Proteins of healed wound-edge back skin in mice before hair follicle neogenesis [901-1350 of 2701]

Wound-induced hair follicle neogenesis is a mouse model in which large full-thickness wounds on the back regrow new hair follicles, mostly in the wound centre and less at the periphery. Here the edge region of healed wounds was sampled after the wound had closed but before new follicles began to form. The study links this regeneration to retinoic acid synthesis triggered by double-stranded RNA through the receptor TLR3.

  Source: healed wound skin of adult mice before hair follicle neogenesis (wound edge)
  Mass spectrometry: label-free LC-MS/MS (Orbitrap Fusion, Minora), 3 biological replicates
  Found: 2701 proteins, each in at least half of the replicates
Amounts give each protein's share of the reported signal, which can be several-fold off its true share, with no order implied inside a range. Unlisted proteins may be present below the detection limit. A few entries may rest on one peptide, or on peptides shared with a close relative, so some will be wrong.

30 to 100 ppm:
gene,accession,protein name
Abce1,P61222,ATP-binding cassette sub-family E member 1
Acaa1a,Q921H8,"3-ketoacyl-CoA thiolase A, peroxisomal"
Acads,Q07417,"Short-chain specific acyl-CoA dehydrogenase, mitochondrial"
Acot9,Q9R0X4,"Acyl-coenzyme A thioesterase 9, mitochondrial"
Acp1,Q561M1,Acp1 protein
Actn3,O88990,Alpha-actinin-3
Ahsa1,Q8BK64,Activator of 90 kDa heat shock protein ATPase homolog 1
Aif1,O70200,Allograft inflammatory factor 1
Aimp1,Q3UZG4,Aminoacyl tRNA synthase complex-interacting multifunctional protein 1
Aldh18a1,Q9Z110,Delta-1-pyrroline-5-carboxylate synthase
Aldh9a1,Q9JLJ2,4-trimethylaminobutyraldehyde dehydrogenase
Alox5ap,P30355,Arachidonate 5-lipoxygenase-activating protein
Anp32b,Q9EST5,Acidic leucine-rich nuclear phosphoprotein 32 family member B
Anp32e,P97822,Acidic leucine-rich nuclear phosphoprotein 32 family member E
Ap2m1,P84091,AP-2 complex subunit mu
Apoc3,E9QP56,Apolipoprotein C-III
Aprt,P08030,Adenine phosphoribosyltransferase
Arf6,P62331,ADP-ribosylation factor 6
Arhgdib,Q61599,Rho GDP-dissociation inhibitor 2
Atl3,Q91YH5,Atlastin-3
B2m,P01887,Beta-2-microglobulin
C4b,P01029,Complement C4-B
Cad,B2RQC6,Multifunctional protein CAD
Calml3,Q9D6P8,Calmodulin-like protein 3
Camk2d,A0A0G2JGS4,Calcium/calmodulin-dependent protein kinase type II subunit delta
Capn10,Q9ESK3,Calpain-10
Cbx3,P23198,Chromobox protein homolog 3
Cd109,Q8R422,CD109 antigen
Cdc37,Q61081,Hsp90 co-chaperone Cdc37
Clint1,Q5SUH6,Clathrin interactor 1
Col18a1,E9QPX1,Collagen alpha-1(XVIII) chain
Colgalt1,Q8K297,Procollagen galactosyltransferase 1
Cpa4,Q6P8K8,Carboxypeptidase A4
Cpne1,Q8C166,Copine-1
Crtap,Q9CYD3,Cartilage-associated protein
Cse1l,Q9ERK4,Exportin-2
Ctbp1,O88712,C-terminal-binding protein 1
Ctnnb1,Q02248,Catenin beta-1
Cyc1,Q9D0M3,"Cytochrome c1, heme protein, mitochondrial"
Cyfip1,Q7TMB8,Cytoplasmic FMR1-interacting protein 1
Cyrib,Q921M7,CYFIP-related Rac1 interactor B
Dad1,P61804,Dolichyl-diphosphooligosaccharide--protein glycosyltransferase subunit DAD1
Dbn1,Q9QXS6,Drebrin
Ddx1,Q91VR5,ATP-dependent RNA helicase DDX1
Dek,Q7TNV0,Protein DEK
Dld,O08749,"Dihydrolipoyl dehydrogenase, mitochondrial"
Dynlrb1,A2AVR9,Dynein light chain roadblock
Egfr,Q01279,Epidermal growth factor receptor
Eif2s2,Q99L45,Eukaryotic translation initiation factor 2 subunit 2
Eif3g,Q9Z1D1,Eukaryotic translation initiation factor 3 subunit G
Eif3h,Q91WK2,Eukaryotic translation initiation factor 3 subunit H
Eif3k,Q9DBZ5,Eukaryotic translation initiation factor 3 subunit K
Evpl,Q9D952,Envoplakin
FAM120A,Q6A0A9,Constitutive coactivator of PPAR-gamma-like protein 1
Fam162a,Q9D6U8,Protein FAM162A
Farsb,Q9WUA2,Phenylalanine--tRNA ligase beta subunit
Fdps,Q920E5,Farnesyl pyrophosphate synthase
Fh,P97807,"Fumarate hydratase, mitochondrial"
Fkbp11,Q9D1M7,Peptidyl-prolyl cis-trans isomerase FKBP11
Fkbp2,P45878,Peptidyl-prolyl cis-trans isomerase FKBP2
Fkbp3,Q62446,Peptidyl-prolyl cis-trans isomerase FKBP3
Fkbp4,P30416,Peptidyl-prolyl cis-trans isomerase FKBP4
Fstl1,Q62356,Follistatin-related protein 1
Gart,Q64737,Trifunctional purine biosynthetic protein adenosine-3
Gdi1,P50396,Rab GDP dissociation inhibitor alpha
Gm21320,Q4FZE8,Major urinary protein 1
Gm5580,A0A0N4SVP8,Predicted pseudogene 5580
Gmfb,Q9CQI3,Glia maturation factor beta
Gps1,G3UXW9,COP9 signalosome complex subunit 1
Grb2,Q60631,Growth factor receptor-bound protein 2
Gsdma,Q9EST1,Gasdermin-A
H1-0,P10922,Histone H1.0
H2-Q10,P01898,"H-2 class I histocompatibility antigen, Q10 alpha chain"
Hdgf,P51859,Hepatoma-derived growth factor
Hexb,P20060,Beta-hexosaminidase subunit beta
Hm13,Q9D8V0,Signal peptide peptidase
Hmox2,O70252,Heme oxygenase 2
Hp1bp3,Q3TEA8,Heterochromatin protein 1-binding protein 3
Hpcal1,P62748,Hippocalcin-like protein 1
Ilf3,A0A1L1STE4,Interleukin enhancer-binding factor 3
Impdh2,P24547,Inosine-5'-monophosphate dehydrogenase 2
Inhca,Q9DBD0,Inhibitor of carbonic anhydrase
Itga6,Q61739,Integrin alpha-6
Itgb2,P11835,Integrin beta-2
Kars,Q8R2P8,Lysine--tRNA ligase
Kera,O35367,Keratocan
Khdrbs1,Q60749,"KH domain-containing, RNA-binding, signal transduction-associated protein 1"
Krt71,Q9R0H5,"Keratin, type II cytoskeletal 71"
Krt77,Q6IFZ6,"Keratin, type II cytoskeletal 1b"
Lgals3bp,Q07797,Galectin-3-binding protein
Lifr,P42703,Leukemia inhibitory factor receptor
Lipa,Q9Z0M5,Lysosomal acid lipase/cholesteryl ester hydrolase
Lrrc15,Q80X72,Leucine-rich repeat-containing protein 15
Lsp1,P19973,Lymphocyte-specific protein 1
Lxn,P70202,Latexin
Lyz2,P08905,Lysozyme C-2
Matr3,Q8K310,Matrin-3
Mbl2,P41317,Mannose-binding protein C
Mgst1,E9QJW0,Microsomal glutathione S-transferase 1
Mogs,Q80UM7,Mannosyl-oligosaccharide glucosidase
Mrc2,Q64449,C-type mannose receptor 2
Myh8,P13542,Myosin-8
Mylk,B1B1A8,"Myosin light chain kinase, smooth muscle"
Naa15,G3X8Y3,"N-alpha-acetyltransferase 15, NatA auxiliary subunit"
Naga,Q9QWR8,Alpha-N-acetylgalactosaminidase
Nampt,Q99KQ4,Nicotinamide phosphoribosyltransferase
Ndufa13,Q9ERS2,NADH dehydrogenase [ubiquinone] 1 alpha subcomplex subunit 13
Niban2,Q8R1F1,Protein Niban 2
Nme1,P15532,Nucleoside diphosphate kinase A
Nsf,P46460,Vesicle-fusing ATPase
Nsfl1c,Q9CZ44,NSFL1 cofactor p47
Numa1,E9Q7G0,Nuclear mitotic apparatus protein 1
Ola1,Q9CZ30,Obg-like ATPase 1
Ostc,Q78XF5,Oligosaccharyltransferase complex subunit OSTC
Ostf1,Q62422,Osteoclast-stimulating factor 1
Otub1,Q7TQI3,Ubiquitin thioesterase OTUB1
P01631,P01631,Ig kappa chain V-II region 26-10
Pacsin2,Q9WVE8,Protein kinase C and casein kinase substrate in neurons protein 2
Pafah1b1,P63005,Platelet-activating factor acetylhydrolase IB subunit beta
Pak2,Q8CIN4,Serine/threonine-protein kinase PAK 2
Parva,Q9EPC1,Alpha-parvin
Pcyox1,Q9CQF9,Prenylcysteine oxidase 1
Pdia5,Q921X9,Protein disulfide-isomerase A5
Pitpna,J3QPW1,Phosphatidylinositol transfer protein alpha isoform
Pkp3,Q9QY23,Plakophilin-3
Plbd1,A0A0R4J0B2,Phospholipase B-like
Plod3,Q9R0E1,Multifunctional procollagen lysine hydroxylase and glycosyltransferase LH3
Pof1b,Q8K4L4,Protein POF1B
Por,P37040,NADPH--cytochrome P450 reductase
Ppa1,Q9D819,Inorganic pyrophosphatase
Ppp2ca,P63330,Serine/threonine-protein phosphatase 2A catalytic subunit alpha isoform
Prkaca,P05132,cAMP-dependent protein kinase catalytic subunit alpha
Prkra,Q9WTX2,Interferon-inducible double-stranded RNA-dependent protein kinase activator A
Prmt1,Q9JIF0,Protein arginine N-methyltransferase 1
Prpf19,Q99KP6,Pre-mRNA-processing factor 19
Psmb8,P28063,Proteasome subunit beta type-8
Psmc4,P54775,26S proteasome regulatory subunit 6B
Ptges3,Q9R0Q7,Prostaglandin E synthase 3
Ptgr1,Q91YR9,Prostaglandin reductase 1
Ptprc,P06800,Receptor-type tyrosine-protein phosphatase C
Pycard,Q9EPB4,Apoptosis-associated speck-like protein containing a CARD
Qars1,Q8BML9,Glutamine--tRNA ligase
Rab18,P35293,Ras-related protein Rab-18
Rab1b,Q9D1G1,Ras-related protein Rab-1B
Rab21,P35282,Ras-related protein Rab-21
Rcn2,Q8BP92,Reticulocalbin-2
Rdx,P26043,Radixin
Ror2,Q9Z138,Tyrosine-protein kinase transmembrane receptor ROR2
Rpl21,O09167,Large ribosomal subunit protein eL21
Rpl29,P47915,Large ribosomal subunit protein eL29
Rpl34,Q9D1R9,Large ribosomal subunit protein eL34
Rpl35,Q6ZWV7,Large ribosomal subunit protein uL29
Rps27,Q6ZWU9,Small ribosomal subunit protein eS27
Rtn3,Q9ES97,Reticulon-3
RTRAF,Q9CQE8,"RNA transcription, translation and transport factor protein"
Ruvbl2,Q9WTM5,RuvB-like 2
S100a14,Q9D2Q8,Protein S100-A14
Sarnp,Q9D1J3,SAP domain-containing ribonucleoprotein
Scp2,P32020,Sterol carrier protein 2
Sec11a,D3YTS1,Signal peptidase complex catalytic subunit SEC11
Serpina3n,G3X8T9,"Serine (Or cysteine) peptidase inhibitor, clade A, member 3N, isoform CRA_a"
Sf3a1,Q8K4Z5,Splicing factor 3A subunit 1
Sf3b3,Q921M3,Splicing factor 3B subunit 3
Sh3pxd2b,A2AAY5,SH3 and PX domain-containing protein 2B
Shmt2,Q9CZN7,"Serine hydroxymethyltransferase, mitochondrial"
Snrpc,Q62241,U1 small nuclear ribonucleoprotein C
Snrpd1,P62315,Small nuclear ribonucleoprotein Sm D1
Snrpd2,P62317,Small nuclear ribonucleoprotein Sm D2
Snrpf,P62307,Small nuclear ribonucleoprotein F
Snx1,Q9WV80,Sorting nexin-1
Snx5,Q9D8U8,Sorting nexin-5
Sorcs2,Q9EPR5,VPS10 domain-containing receptor SorCS2
Spcs3,Q6ZWQ7,Signal peptidase complex subunit 3
Sptbn2,Q68FG2,Spectrin beta chain
Stmn1,P54227,Stathmin
Strap,Q9Z1Z2,Serine-threonine kinase receptor-associated protein
Sumo2,P61957,Small ubiquitin-related modifier 2
Surf4,Q64310,Surfeit locus protein 4
Tecr,Q52L67,Gpsn2 protein
Tfg,Q9Z1A1,TFG protein
Thop1,A0A0R4IZY0,Thimet oligopeptidase
Thrap3,Q569Z6,Thyroid hormone receptor-associated protein 3
Timm13,P62075,Mitochondrial import inner membrane translocase subunit Tim13
Tmod3,Q9JHJ0,Tropomodulin-3
Tmpo,Q61029,"Lamina-associated polypeptide 2, isoforms beta/delta/epsilon/gamma"
Tnks1bp1,P58871,182 kDa tankyrase-1-binding protein
Tnnc2,P20801,"Troponin C, skeletal muscle"
Tnni1,Q9WUZ5,"Troponin I, slow skeletal muscle"
Tnni2,A2A6J8,"Troponin I, fast skeletal muscle"
Tnpo1,Q8BFY9,Transportin-1
Tppp3,Q9CRB6,Tubulin polymerization-promoting protein family member 3
Trex2,Q9R1A9,Three prime repair exonuclease 2
U2af2,P26369,Splicing factor U2AF 65 kDa subunit
Ube2k,P61087,Ubiquitin-conjugating enzyme E2 K
Ube2m,P61082,NEDD8-conjugating enzyme Ubc12
Uchl1,Q9R0P9,Ubiquitin carboxyl-terminal hydrolase isozyme L1
Ugp2,Q91ZJ5,UTP--glucose-1-phosphate uridylyltransferase
Urah,A0A0A0MQC3,5-hydroxyisourate hydrolase
Uso1,Q9Z1Z0,General vesicular transport factor p115
Vapa,Q9WV55,Vesicle-associated membrane protein-associated protein A
Wars1,P32921,"Tryptophan--tRNA ligase, cytoplasmic"
Xpnpep1,Q3UE92,"X-prolyl aminopeptidase (Aminopeptidase P) 1, soluble, isoform CRA_b"
Ybx3,Q9JKB3,Y-box-binding protein 3

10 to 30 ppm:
gene,accession,protein
Abi3bp,Q59IW6,"ABI gene family, member 3 (NESH)-binding protein"
Acad9,Q8JZN5,"Complex I assembly factor ACAD9, mitochondrial"
Acadm,P45952,"Medium-chain specific acyl-CoA dehydrogenase, mitochondrial"
Aco1,P28271,Cytoplasmic aconitate hydratase
Add1,Q9QYC0,Alpha-adducin
Add3,Q9QYB5,Gamma-adducin
Adh5,P28474,Alcohol dehydrogenase class-3
Adipoq,Q60994,Adiponectin
Adk,P55264,Adenosine kinase
Ahcyl2,Q68FL4,Putative adenosylhomocysteinase 3
Aifm1,Q9Z0X1,"Apoptosis-inducing factor 1, mitochondrial"
Anxa11,P97384,Annexin A11
Ap1b1,O35643,AP-1 complex subunit beta-1
Ap2a1,P17426,AP-2 complex subunit alpha-1
Ap3b1,Q9Z1T1,AP-3 complex subunit beta-1
Ap3d1,O54774,AP-3 complex subunit delta-1
Apex1,P28352,DNA repair nuclease/redox regulator APEX1
Api5,O35841,Apoptosis inhibitor 5
Apobec2,Q9WV35,C->U-editing enzyme APOBEC-2
Apoc1,P34928,Apolipoprotein C-I
Arap1,Q4LDD4,"Arf-GAP with Rho-GAP domain, ANK repeat and PH domain-containing protein 1"
Arfgap1,Q9EPJ9,ADP-ribosylation factor GTPase-activating protein 1
Arfip1,G5E8V9,Arfaptin-1
Arhgef1,E9PUF7,Rho guanine nucleotide exchange factor 1
Arl1,P61211,ADP-ribosylation factor-like protein 1
Arl6ip5,Q8R5J9,PRA1 family protein 3
Atp5f1e,P56382,"ATP synthase F(1) complex subunit epsilon, mitochondrial"
Atxn2l,A0A0U1RPL0,Ataxin-2-like protein
Bax,Q07813,Apoptosis regulator BAX
Bub3,Q9WVA3,Mitotic checkpoint protein BUB3
C1qc,Q02105,Complement C1q subcomponent subunit C
C1qtnf3,D3YZ61,Complement C1q tumor necrosis factor-related protein 3
C5,P06684,Complement C5
C8b,Q8BH35,Complement component C8 beta chain
Casp3,P70677,Caspase-3
Casq1,O09165,Calsequestrin-1
Cbr3,Q8K354,Carbonyl reductase [NADPH] 3
Cbx1,P83917,Chromobox protein homolog 1
Cd63,P41731,CD63 antigen
Cd68,A0A0R4J1C8,Macrosialin
Cfi,Q61129,Complement factor I
Chil3,O35744,Chitinase-like protein 3
Chmp4b,Q9D8B3,Charged multivesicular body protein 4b
Col15a1,O35206,Collagen alpha-1(XV) chain
Comt,O88587,Catechol O-methyltransferase
Cops4,O88544,COP9 signalosome complex subunit 4
Cpne3,Q8BT60,Copine-3
Cst3,P21460,Cystatin-C
Ctnna2,E0CXB9,Catenin alpha-2
Ctsl,P06797,Procathepsin L
Cwc15,Q9JHS9,Spliceosome-associated protein CWC15 homolog
Dclk1,Q9JLM8,Serine/threonine-protein kinase DCLK1
Ddah2,Q99LD8,Putative hydrolase DDAH2
Ddx19b,Q8BZY3,DEAD (Asp-Glu-Ala-Asp) box polypeptide 19b
Ddx6,P54823,Probable ATP-dependent RNA helicase DDX6
Decr1,Q9CQ62,"2,4-dienoyl-CoA reductase [(3E)-enoyl-CoA-producing], mitochondrial"
Dlat,Q8BMF4,"Dihydrolipoyllysine-residue acetyltransferase component of pyruvate dehydrogenase complex, mitochondrial"
Dnaja2,Q9QYJ0,DnaJ homolog subfamily A member 2
Dnajc3,Q91YW3,DnaJ homolog subfamily C member 3
Dnm2,F8WIV5,Dynamin-2
Dync1li1,Q8R1Q8,Cytoplasmic dynein 1 light intermediate chain 1
Dync1li2,Q6PDL0,Cytoplasmic dynein 1 light intermediate chain 2
Ebp,P70245,"3-beta-hydroxysteroid-Delta(8),Delta(7)-isomerase"
Echs1,Q8BH95,"Enoyl-CoA hydratase, mitochondrial"
Ecm1,Q61508,Extracellular matrix protein 1
Eftud2,A2AH85,116 kDa U5 small nuclear ribonucleoprotein component
Eif2a,Q8BJW6,Eukaryotic translation initiation factor 2A
Eif3d,O70194,Eukaryotic translation initiation factor 3 subunit D
Eif3j2,Q66JS6,Eukaryotic translation initiation factor 3 subunit J-B
Eif3l,Q8QZY1,Eukaryotic translation initiation factor 3 subunit L
Eif4b,Q8BGD9,Eukaryotic translation initiation factor 4B
Eif4e,P63073,Eukaryotic translation initiation factor 4E
Eif4h,Q9WUK2,Eukaryotic translation initiation factor 4H
Eif5,P59325,Eukaryotic translation initiation factor 5
Emd,O08579,Emerin
Eps15l1,Q60902,Epidermal growth factor receptor substrate 15-like 1
Ergic1,Q9DC16,Endoplasmic reticulum-Golgi intermediate compartment protein 1
Erh,G3UW85,Enhancer of rudimentary homolog
Erlin2,Q8BFZ9,Erlin-2
Ermp1,Q3UVK0,Endoplasmic reticulum metallopeptidase 1
Fcer1g,P20491,High affinity immunoglobulin epsilon receptor subunit gamma
Fhl1,A2AEY2,"Four and a half LIM domains 1, isoform CRA_c"
Fhl3,Q9R059,Four and a half LIM domains protein 3
Fis1,Q9CQ92,Mitochondrial fission 1 protein
Frem1,Q684R7,FRAS1-related extracellular matrix protein 1
Gba1,P17439,Lysosomal acid glucosylceramidase
Gcn1,E9PVA8,Stalled ribosome sensor GCN1
Gda,Q9R111,Guanine deaminase
Glipr2,Q9CYL5,Golgi-associated plant pathogenesis-related protein 1
Gm2a,Q60648,Ganglioside GM2 activator
Gml2,G5E8L7,Glycosylphosphatidylinositol-anchored molecule-like 2
Gmppb,Q8BTZ7,Mannose-1-phosphate guanylyltransferase catalytic subunit beta
Gpx8,Q9D7B7,Probable glutathione peroxidase 8
Gsdmc,Q99NB5,Gasdermin-C
H2-Ab1,P14483,"H-2 class II histocompatibility antigen, A beta chain"
H2-K1,P01901,"H-2 class I histocompatibility antigen, K-B alpha chain"
H6pd,A2A7A7,GDH/6PGL endoplasmic bifunctional protein
Hadh,Q61425,"Hydroxyacyl-coenzyme A dehydrogenase, mitochondrial"
Hdac2,A0A0R4J008,Histone deacetylase
Hk2,O08528,Hexokinase-2
Iars1,Q8BU30,"Isoleucine--tRNA ligase, cytoplasmic"
Islr,Q6GU68,Immunoglobulin superfamily containing leucine-rich repeat protein
Itga5,P11688,Integrin alpha-5
Kdelr1,Q99JH8,ER lumen protein-retaining receptor 1
Kpna4,A0A0B4J1E7,Importin subunit alpha-3
Krt13,P08730,"Keratin, type I cytoskeletal 13"
Krt28,A6BLY7,"Keratin, type I cytoskeletal 28"
Krt78,E9Q0F0,Keratin 78
Krt86,P97861,"Keratin, type II cuticular Hb6"
Krt90,E9Q1Z0,Keratin 90
Ldhb,P16125,L-lactate dehydrogenase B chain
Lsm3,P62311,U6 snRNA-associated Sm-like protein LSm3
Lsm4,Q9CY46,"LSM4 homolog, U6 small nuclear RNA associated (S. cerevisiae), isoform CRA_b"
Lypla2,Q9WTL7,Acyl-protein thioesterase 2
Mamdc2,A0A0R4J0J7,MAM domain-containing protein 2
Man2b1,O09159,Lysosomal alpha-mannosidase
Map1b,P14873,Microtubule-associated protein 1B
Marcksl1,P28667,MARCKS-related protein
Mars,E9QB02,"Methionine--tRNA ligase, cytoplasmic"
Matn2,A0A0A0MQM7,Matrilin-2
Mbl1,P39039,Mannose-binding protein A
Mcam,Q8R2Y2,Cell surface glycoprotein MUC18
Mcpt4,Q3UN88,Mast cell protease 4
Metap2,Q3UI33,Methionine aminopeptidase 2
Mlec,Q6ZQI3,Malectin
Mmp14,P53690,Matrix metalloproteinase-14
Mtatp8,P03930,ATP synthase F(0) complex subunit 8
Myadm,O35682,Myeloid-associated differentiation marker
Myl9,Q9CQ19,Myosin regulatory light polypeptide 9
Nap1l1,E9PW66,Nucleosome assembly protein 1-like 1
Ndrg1,Q62433,Protein NDRG1
Ndufa6,Q9CQZ5,NADH dehydrogenase [ubiquinone] 1 alpha subcomplex subunit 6
Ndufb4,Q9CQC7,NADH dehydrogenase [ubiquinone] 1 beta subcomplex subunit 4
Ndufs8,Q8K3J1,"NADH dehydrogenase [ubiquinone] iron-sulfur protein 8, mitochondrial"
Ndufv2,Q9D6J6,"NADH dehydrogenase [ubiquinone] flavoprotein 2, mitochondrial"
Nefm,A0A0R4J036,"Neurofilament 3, medium"
Nherf1,P70441,Na(+)/H(+) exchange regulatory cofactor NHE-RF1
Niban1,Q3UW53,Protein Niban 1
Nid2,O88322,Nidogen-2
Nptn,P97300,Neuroplastin
Nras,P08556,GTPase NRas
Nt5c,Q9JM14,"5'(3')-deoxyribonucleotidase, cytosolic type"
Nucks1,Q80XU3,Nuclear ubiquitous casein and cyclin-dependent kinase substrate 1
Nudc,O35685,Nuclear migration protein nudC
Nudcd2,Q9CQ48,NudC domain-containing protein 2
Oxsr1,Q6P9R2,Serine/threonine-protein kinase OSR1
P3h3,Q8CG70,Prolyl 3-hydroxylase 3
Pcmt1,E0CYV0,Protein-L-isoaspartate O-methyltransferase
Pdcd6,P12815,Programmed cell death protein 6
Pdlim5,D9J302,ENH isoform 1e
Pdxk,Q8K183,Pyridoxal kinase
Pea15,Q62048,Astrocytic phosphoprotein PEA-15
Pgm5,Q8BZF8,Phosphoglucomutase-like protein 5
Pgrmc1,O55022,Membrane-associated progesterone receptor component 1
Pgrmc2,Q80UU9,Membrane-associated progesterone receptor component 2
Plcd1,G5DDB7,Phosphoinositide phospholipase C
Plcxd2,B2RXA1,PI-PLC X domain-containing protein 2
Plxnb2,B2RXS4,Plexin-B2
Pmm2,Q9Z2M7,Phosphomannomutase 2
Pofut2,Q8VHI3,GDP-fucose protein O-fucosyltransferase 2
Pon1,P52430,Serum paraoxonase/arylesterase 1
Ppid,Q9CR16,Peptidyl-prolyl cis-trans isomerase D
Ppp1cb,P62141,Serine/threonine-protein phosphatase PP1-beta catalytic subunit
Ppp1r7,Q3UM45,Protein phosphatase 1 regulatory subunit 7
Ppp2r5d,Q91V89,Serine/threonine-protein phosphatase 2A 56 kDa regulatory subunit
Ppp3cb,P48453,Serine/threonine-protein phosphatase 2B catalytic subunit beta isoform
Ppt1,O88531,Palmitoyl-protein thioesterase 1
Prpf8,Q99PV0,Pre-mRNA-processing-splicing factor 8
Prrc1,Q3UPH1,Protein PRRC1
Psmb3,Q9R1P1,Proteasome subunit beta type-3
Psmb7,P70195,Proteasome subunit beta type-7
Psmd3,P14685,26S proteasome non-ATPase regulatory subunit 3
Psmd5,Q8BJY1,26S proteasome non-ATPase regulatory subunit 5
Psmd7,P26516,26S proteasome non-ATPase regulatory subunit 7
Psmd9,Q9CR00,26S proteasome non-ATPase regulatory subunit 9
Psme3,P61290,Proteasome activator complex subunit 3
Ptpa,P58389,Serine/threonine-protein phosphatase 2A activator
Ptpn6,P29351,Tyrosine-protein phosphatase non-receptor type 6
Pxdn,Q3UQ28,Peroxidasin homolog
Rab5a,Q9CQD1,Ras-related protein Rab-5A
Rab8b,P61028,Ras-related protein Rab-8B
Raly,Q64012,RNA-binding protein Raly
Rbm8a2,A0A0N4SUH6,RNA-binding protein 8A
Rbp2,Q08652,Retinol-binding protein 2
Rin3,P59729,Ras and Rab interactor 3
Rnase2b,O35292,Ribonuclease 2B
Rragc,Q99K70,Ras-related GTP-binding protein C
Rras,P10833,Ras-related protein R-Ras
Rsu1,Q01730,Ras suppressor protein 1
S100a13,A0A0A0MQ90,Protein S100-A13
Sae1,Q9R1T2,SUMO-activating enzyme subunit 1
Scfd1,Q8BRF7,Sec1 family domain-containing protein 1
Sec23ip,G3X928,SEC23-interacting protein
Sec24c,G3X972,"SEC24 related gene family, member C (S. cerevisiae), isoform CRA_a"
Sec24d,Q6NXL1,"Sec24-related gene family, member D (S. cerevisiae)"
Sept8,B1AQZ0,Septin-8
Sf3b2,Q3UJB0,Splicing factor 3B subunit 2
Sfxn3,Q91V61,Sideroflexin-3
Sgpl1,Q8R0X7,Sphingosine-1-phosphate lyase 1
Sirt2,Q8VDQ8,NAD-dependent protein deacetylase sirtuin-2
Skp1,Q9WTX5,S-phase kinase-associated protein 1
Slc2a1,P17809,"Solute carrier family 2, facilitated glucose transporter member 1"
Sncg,Q9Z0F7,Gamma-synuclein
Snrnp200,Q6P4T2,U5 small nuclear ribonucleoprotein 200 kDa helicase
Snrpa,Q62189,U1 small nuclear ribonucleoprotein A
Snrpb2,Q9CQI7,U2 small nuclear ribonucleoprotein B''
Snrpe,P62305,Small nuclear ribonucleoprotein E
Snrpn,P63163,Small nuclear ribonucleoprotein-associated protein N
Snu13,Q9D0T1,NHP2-like protein 1
Snx12,Q3V2H3,Sorting nexin-12
Snx6,Q6P8X1,Sorting nexin-6
Spon1,Q8VCC9,Spondin-1
Srl,Q7TQ48,Sarcalumenin
Srsf6,Q3TWW8,Serine/arginine-rich splicing factor 6
Ssr3,Q9DCF9,Translocon-associated protein subunit gamma
Stat3,P42227,Signal transducer and activator of transcription 3
Stk24,Q99KH8,Serine/threonine-protein kinase 24
Strn,O55106,Striatin
Stx12,Q9ER00,Syntaxin-12
Suclg2,Q9Z2I8,"Succinate--CoA ligase [GDP-forming] subunit beta, mitochondrial"
Sugt1,Q9CX34,Protein SGT1 homolog
Sun2,Q8BJS4,SUN domain-containing protein 2
Tax1bp3,Q9DBG9,Tax1-binding protein 3
Tbca,P48428,Tubulin-specific chaperone A
Them5,A0A0G2JEK7,Acyl-coenzyme A thioesterase THEM5
Tm9sf3,Q9ET30,Transmembrane 9 superfamily member 3
Tmed7,D3YZZ5,Transmembrane p24-trafficking protein 7
Tmem109,Q3UBX0,Voltage-gated monoatomic cation channel TMEM109
Tnnt3,A0A0R4J1B0,"Troponin T, fast skeletal muscle"
Top2b,Q64511,DNA topoisomerase 2-beta
Tor1aip1,Q921T2,Torsin-1A-interacting protein 1
Tra2b,P62996,Transformer-2 protein homolog beta
Tradd,Q3U0V2,Tumor necrosis factor receptor type 1-associated DEATH domain protein
Trap1,Q9CQN1,"Heat shock protein 75 kDa, mitochondrial"
Trappc3,O55013,Trafficking protein particle complex subunit 3
Tuba8,Q9JJZ2,Tubulin alpha-8 chain
Txlna,Q6PAM1,Alpha-taxilin
Txnrd1,Q9JMH6,"Thioredoxin reductase 1, cytoplasmic"
Ubap2l,Q80X50,Ubiquitin-associated protein 2-like
Uchl3,Q9JKB1,Ubiquitin carboxyl-terminal hydrolase isozyme L3
Ufd1,P70362,Ubiquitin recognition factor in ER-associated degradation protein 1
Vasp,P70460,Vasodilator-stimulated phosphoprotein
Vdac3,J3QMG3,Voltage-dependent anion-selective channel protein 3
Vps36,Q91XD6,Vacuolar protein-sorting-associated protein 36
Vtn,P29788,Vitronectin
Xrcc6,A0A0R4J187,X-ray repair cross-complementing protein 6
Ykt6,Q9CQW1,Synaptobrevin homolog YKT6